Title: Tc00.1047053507555.80 (Retrotransposon hot spot (RHS) protein, putative) in Trypanosoma cruzi

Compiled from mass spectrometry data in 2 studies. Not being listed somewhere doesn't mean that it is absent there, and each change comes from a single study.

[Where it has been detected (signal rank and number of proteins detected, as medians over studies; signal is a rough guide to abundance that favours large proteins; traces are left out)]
  epimastigotes: rank 230 of 7500 (1 study)
  trypomastigotes: rank 210 of 3400 (1 study)
  amastigotes: rank 560 of 4700 (1 study)
  cultured cells: rank 790 of 1900 (1 study)

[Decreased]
  amastigote vs epimastigote stage [Trypanosoma cruzi CL Brener parasites]: 3.1× (n=8)